Title: Rattus norvegicus Inpp5a (Inositol polyphosphate-5-phosphatase A)

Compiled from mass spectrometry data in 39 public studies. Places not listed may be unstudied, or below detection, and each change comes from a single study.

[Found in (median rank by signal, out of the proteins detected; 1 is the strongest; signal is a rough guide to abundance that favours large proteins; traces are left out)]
• cerebellum molecular layer: no. 1000 of 5100 (1 study)
• neurointermediate lobe of pituitary: no. 1400 of 7400 (2 studies, 1100 to 1700)
• glomerulus: no. 1400 of 6200 (1 study)
• cardiomyocytes: no. 1300 of 5500 (1 study)
• left ventricle: no. 1300 of 5400 (1 study)
• lateral septum: no. 1200 of 3800 (1 study)
• right ventricle: no. 1500 of 5300 (1 study)
• spinal cord: no. 1800 of 6200 (3 studies, 1400 to 3500)
• lung: no. 2000 of 7600 (2 studies, 1200 to 2700)
• heart: no. 1700 of 5500 (4 studies, 1300 to 2400)
• heart left ventricle: no. 1400 of 3300 (4 studies, 900 to 1700)
• cerebellar white matter: no. 1700 of 4900 (1 study)
• medial prefrontal cortex: no. 1800 of 4500 (1 study)
• frontal cortex: no. 2000 of 5800 (2 studies, 1700 to 2400)
• left atrium: no. 2100 of 5600 (1 study)
• right atrium: no. 2200 of 5700 (1 study)
• hippocampus: no. 2800 of 8000 (3 studies, 2500 to 3000)
• spermatids: no. 2100 of 4200 (1 study)
• cardiomyocyte-neuron co-culture: no. 1600 of 2500 (1 study)
• kidney: no. 2900 of 7600 (2 studies, 2600 to 3200)
• brain: no. 2100 of 3900 (3 studies, 1300 to 2100)
• bone marrow mesenchymal stromal cells: no. 2900 of 7300 (1 study)
• kidney tubules: no. 2700 of 5900 (1 study)
• spermatocytes: no. 2300 of 4300 (1 study)
• atrial cardiomyocytes: no. 2600 of 4400 (1 study)
• medial amygdala: no. 2700 of 4500 (1 study)
• Sertoli cells: no. 3000 of 4400 (1 study)
• testis: no. 3800 of 5600 (1 study)
• primitive heart tube: no. 4600 of 7100 (1 study)

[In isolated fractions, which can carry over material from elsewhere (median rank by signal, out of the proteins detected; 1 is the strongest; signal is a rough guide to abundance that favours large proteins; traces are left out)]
• frontal cortex, synaptosomes: no. 1100 of 6700 (1 study)
• L6 myoblasts, membranes: no. 1800 of 6200 (1 study)

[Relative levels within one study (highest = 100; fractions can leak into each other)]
• left ventricle 100, right ventricle 82, left atrium 40, right atrium 34

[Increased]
• Torin1 vs untreated, Fam134a knockout [rat RCS chondrosarcoma cells]: 1.8× (n=4)

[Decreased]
• 7-day myotubes vs undifferentiated myoblasts [membrane-enriched fraction of rat L6 myoblast cell line differentiated into myotubes]: 1.5× (n=3)
• 3D spheroid culture vs 2D monolayer culture [primary cells from DMBA-induced mammary tumours of female Wistar rats, expanded in culture]: 2× (n=5)

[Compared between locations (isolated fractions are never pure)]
• synaptic vesicle fraction vs synaptosome fraction [Rattus norvegicus brain]: 3.1× lower (n=3)
• tubules vs glomeruli, after ex vivo perifusion [Rattus norvegicus]: 3.3× lower (n=3)
• left atrium vs left ventricle [heart tissue of rats]: 2.5× lower (n=3)
• right atrium vs right ventricle [heart tissue of rats]: 2.4× lower (n=3)